**FOXK1 (Forkhead box K1) in Sus scrofa**

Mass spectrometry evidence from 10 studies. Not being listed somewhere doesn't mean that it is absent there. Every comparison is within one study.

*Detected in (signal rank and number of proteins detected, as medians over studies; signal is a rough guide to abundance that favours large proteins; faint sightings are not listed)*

granulosa cells: no. 1600 of 3700 (2 studies, 1500 to 1600)
pancreatic ductal organoids: no. 3200 of 8300 (1 study)
lung: no. 2800 of 4600 (1 study)
lung: no. 3400 of 6100 (1 study)
pancreas: no. 3500 of 6500 (2 studies, 2600 to 4400)
longissimus dorsi muscle: no. 3300 of 5100 (1 study)
right ventricle: no. 3400 of 5000 (1 study)
right atrium: no. 3500 of 5200 (1 study)
endometrium: no. 3500 of 5100 (1 study)